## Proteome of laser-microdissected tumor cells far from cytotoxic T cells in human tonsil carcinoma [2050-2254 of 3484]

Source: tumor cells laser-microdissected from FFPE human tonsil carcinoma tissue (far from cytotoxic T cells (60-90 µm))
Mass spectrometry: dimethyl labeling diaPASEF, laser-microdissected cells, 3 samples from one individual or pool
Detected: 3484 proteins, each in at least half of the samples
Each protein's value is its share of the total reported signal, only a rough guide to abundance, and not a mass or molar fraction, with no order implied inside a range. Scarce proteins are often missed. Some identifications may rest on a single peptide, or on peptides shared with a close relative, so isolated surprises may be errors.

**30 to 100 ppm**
ABCB10 – ATP-binding cassette sub-family B member 10, mitochondrial
ACO1 – Cytoplasmic aconitate hydratase
ACOT7 – Cytosolic acyl coenzyme A thioester hydrolase
ACSS2 – Acetyl-coenzyme A synthetase, cytoplasmic
ACYP1 – Acylphosphatase-1
ADAM17 – Disintegrin and metalloproteinase domain-containing protein 17
ADISSP – Adipose-secreted signaling protein
AEBP1 – Adipocyte enhancer-binding protein 1
AFDN – Afadin
AP1G2 – AP-1 complex subunit gamma-like 2
APCS – Serum amyloid P-component
ARFGEF1 – Brefeldin A-inhibited guanine nucleotide-exchange protein 1
ARHGDIB – Rho GDP-dissociation inhibitor 2
ARIH1 – E3 ubiquitin-protein ligase ARIH1
ARSA – Arylsulfatase A
ASAH1 – Acid ceramidase
ATG9A – Autophagy-related protein 9A
ATP1B3 – Sodium/potassium-transporting ATPase subunit beta-3
ATP6AP1 – V-type proton ATPase subunit S1
BAK1 – Bcl-2 homologous antagonist/killer
BCAP31 – B-cell receptor-associated protein 31
CALD1 – Caldesmon
CC2D1A – Coiled-coil and C2 domain-containing protein 1A
CCDC25 – Coiled-coil domain-containing protein 25
CDC73 – Parafibromin
CDK2 – Cyclin-dependent kinase 2
CELSR1 – Cadherin EGF LAG seven-pass G-type receptor 1
CHTF18 – Chromosome transmission fidelity protein 18 homolog
CKAP5 – Cytoskeleton-associated protein 5
CLASP2 – CLIP-associating protein 2
COL12A1 – Collagen alpha-1(XII) chain
COL17A1 – Collagen alpha-1(XVII) chain
COL18A1 – Collagen alpha-1(XVIII) chain
COMMD9 – COMM domain-containing protein 9
CPOX – Oxygen-dependent coproporphyrinogen-III oxidase, mitochondrial
CRAT – Carnitine O-acetyltransferase
CRK – Adapter molecule crk
CROCC – Rootletin
CUL2 – Cullin-2
CUL5 – Cullin-5
DBNL – Drebrin-like protein
DDAH2 – Putative hydrolase DDAH2
DDX10 – Probable ATP-dependent RNA helicase DDX10
DDX56 – Probable ATP-dependent RNA helicase DDX56
DDX60 – Probable ATP-dependent RNA helicase DDX60
DGKA – Diacylglycerol kinase alpha
DHX16 – Pre-mRNA-splicing factor ATP-dependent RNA helicase DHX16
DHX36 – ATP-dependent DNA/RNA helicase DHX36
DMAP1 – DNA methyltransferase 1-associated protein 1
DNAJA1 – DnaJ homolog subfamily A member 1
DRG2 – Developmentally-regulated GTP-binding protein 2
DYM – Dymeclin
EDC4 – Enhancer of mRNA-decapping protein 4
EIF3L – Eukaryotic translation initiation factor 3 subunit L
EIF4G3 – Eukaryotic translation initiation factor 4 gamma 3
ENO2 – Gamma-enolase
EPS8 – Epidermal growth factor receptor kinase substrate 8
EPS8L2 – Epidermal growth factor receptor kinase substrate 8-like protein 2
EXOSC7 – Exosome complex component RRP42
FAM107B – Protein FAM107B
FANCI – Fanconi anemia group I protein
FBLN1 – Fibulin-1
FBXO22 – F-box only protein 22
FOXK1 – Forkhead box protein K1
FOXRED1 – FAD-dependent oxidoreductase domain-containing protein 1
FRG1 – Protein FRG1
GAA – Lysosomal alpha-glucosidase
GBA1 – Lysosomal acid glucosylceramidase
GET4 – Golgi to ER traffic protein 4 homolog
GIMAP4 – GTPase IMAP family member 4
GK – Glycerol kinase
GOLGB1 – Golgin subfamily B member 1
GPX4 – Phospholipid hydroperoxide glutathione peroxidase GPX4
GRHL2 – Grainyhead-like protein 2 homolog
GYS1 – Glycogen [starch] synthase, muscle
HELLS – Lymphoid-specific helicase
HEXB – Beta-hexosaminidase subunit beta
HGS – Hepatocyte growth factor-regulated tyrosine kinase substrate
HIRA – Protein HIRA
HK2 – Hexokinase-2
HMGB1 – High mobility group protein B1
HMGN1 – Non-histone chromosomal protein HMG-14
HOOK3 – Protein Hook homolog 3
HSPH1 – Heat shock protein 105 kDa
HUWE1 – E3 ubiquitin-protein ligase HUWE1
IFI35 – Interferon-induced 35 kDa protein
IKBIP – Inhibitor of nuclear factor kappa-B kinase-interacting protein
IL18 – Interleukin-18
ITGAV – Integrin alpha-V
IWS1 – Protein IWS1 homolog
KIF1C – Kinesin-like protein KIF1C
KIF4A – Chromosome-associated kinesin KIF4A
LAMA3 – Laminin subunit alpha-3
LAMTOR5 – Ragulator complex protein LAMTOR5
LCLAT1 – Lysocardiolipin acyltransferase 1
MCM9 – DNA helicase MCM9
MDP1 – Magnesium-dependent phosphatase 1
MED20 – Mediator of RNA polymerase II transcription subunit 20
MFN2 – Mitofusin-2
MPST – 3-mercaptopyruvate sulfurtransferase
MRI1 – Methylthioribose-1-phosphate isomerase
MRPL49 – Large ribosomal subunit protein mL49
MYBBP1A – Myb-binding protein 1A
MYH10 – Myosin-10
MYO1D – Unconventional myosin-Id
NAA25 – N-alpha-acetyltransferase 25, NatB auxiliary subunit
NAT10 – RNA cytidine acetyltransferase
NCAPH – Condensin complex subunit 2
NCOR1 – Nuclear receptor corepressor 1
NCOR2 – Nuclear receptor corepressor 2
NDUFA11 – NADH dehydrogenase [ubiquinone] 1 alpha subcomplex subunit 11
NFYC – Nuclear transcription factor Y subunit gamma
NID2 – Nidogen-2
NLE1 – Notchless protein homolog 1
NOC4L – Nucleolar complex protein 4 homolog
NT5C3A – Cytosolic 5'-nucleotidase 3A
NUDCD1 – NudC domain-containing protein 1
NUP107 – Nuclear pore complex protein Nup107
NUP133 – Nuclear pore complex protein Nup133
NUP43 – Nucleoporin Nup43
NUP85 – Nuclear pore complex protein Nup85
OPA1 – Dynamin-like GTPase OPA1, mitochondrial
OXR1 – Oxidation resistance protein 1
PACSIN2 – Protein kinase C and casein kinase substrate in neurons protein 2
PAK2 – Serine/threonine-protein kinase PAK 2
PCBD1 – Pterin-4-alpha-carbinolamine dehydratase
PDGFRB – Platelet-derived growth factor receptor beta
PGAM5 – Serine/threonine-protein phosphatase PGAM5, mitochondrial
PHYKPL – 5-phosphohydroxy-L-lysine phospho-lyase
PIGK – GPI-anchor transamidase
PIGS – GPI-anchor transamidase component PIGS
PLA2G4B/JMJD7 – Cytosolic phospholipase A2 beta
POLDIP3 – Polymerase delta-interacting protein 3
POLR1B – DNA-directed RNA polymerase I subunit RPA2
POLR1D – DNA-directed RNA polymerases I and III subunit RPAC2
PPP4C – Serine/threonine-protein phosphatase 4 catalytic subunit
PPP4R1 – Serine/threonine-protein phosphatase 4 regulatory subunit 1
PRC1 – Protein regulator of cytokinesis 1
PRKAG1 – 5'-AMP-activated protein kinase subunit gamma-1
PRP4K – Serine/threonine-protein kinase PRP4 homolog
PSME3IP1 – PSME3-interacting protein
PSMG2 – Proteasome assembly chaperone 2
PTGR3 – Prostaglandin reductase 3
PTPN6 – Tyrosine-protein phosphatase non-receptor type 6
RABGAP1 – Rab GTPase-activating protein 1
RAVER1 – Ribonucleoprotein PTB-binding 1
RBBP6 – E3 ubiquitin-protein ligase RBBP6
ROCK1 – Rho-associated protein kinase 1
RPL32 – Large ribosomal subunit protein eL32
RPLP1 – Large ribosomal subunit protein P1
RRAS – Ras-related protein R-Ras
RSU1 – Ras suppressor protein 1
RUFY1 – RUN and FYVE domain-containing protein 1
RUNX1 – Runt-related transcription factor 1
S100A7 – Protein S100-A7
SAMM50 – Sorting and assembly machinery component 50 homolog
SARG – Specifically androgen-regulated gene protein
SARS2 – Serine--tRNA ligase, mitochondrial
SBNO1 – Protein strawberry notch homolog 1
SCAF1 – Splicing factor, arginine/serine-rich 19
SCAF4 – SR-related and CTD-associated factor 4
SCRN1 – Secernin-1
SEC11C – Signal peptidase complex catalytic subunit SEC11C
SEMA4B – Semaphorin-4B
SERPINB3 – Serpin B3
SERPINB8 – Serpin B8
SFXN3 – Sideroflexin-3
SH3GLB2 – Endophilin-B2
SKP1 – S-phase kinase-associated protein 1
SLFN5 – Schlafen family member 5
SMARCA4 – SWI/SNF-related matrix-associated actin-dependent regulator of chromatin subfamily A member 4
SMARCD2 – SWI/SNF-related matrix-associated actin-dependent regulator of chromatin subfamily D member 2
SNX27 – Sorting nexin-27
SNX5 – Sorting nexin-5
SRSF10 – Serine/arginine-rich splicing factor 10
SSH3 – Protein phosphatase Slingshot homolog 3
STAG1 – Cohesin subunit SA-1
STRN3 – Striatin-3
SYMPK – Symplekin
TANC2 – Protein TANC2
TBL1XR1 – F-box-like/WD repeat-containing protein TBL1XR1
TMEM201 – Transmembrane protein 201
TRMT10C – tRNA methyltransferase 10 homolog C
TSEN34 – tRNA-splicing endonuclease subunit Sen34
UBA5 – Ubiquitin-like modifier-activating enzyme 5
UBR5 – E3 ubiquitin-protein ligase UBR5
UBXN7 – UBX domain-containing protein 7
UFL1 – E3 UFM1-protein ligase 1
UNC45A – Protein unc-45 homolog A
UPF1 – Regulator of nonsense transcripts 1
USP27X/USP22 – Ubiquitin carboxyl-terminal hydrolase 27
USP7 – Ubiquitin carboxyl-terminal hydrolase 7
UTP14A – U3 small nucleolar RNA-associated protein 14 homolog A
VDAC3 – Non-selective voltage-gated ion channel VDAC3
WDR18 – WD repeat-containing protein 18
WDR33 – pre-mRNA 3' end processing protein WDR33
WDR36 – WD repeat-containing protein 36
WDR5 – WD repeat-containing protein 5
WWC3 – Protein WWC3
XIRP2 – Xin actin-binding repeat-containing protein 2
YTHDF3 – YTH domain-containing family protein 3
YY1 – Transcriptional repressor protein YY1
ZNF22 – Zinc finger protein 22
ZNF280C – Zinc finger protein 280C
ZYX – Zyxin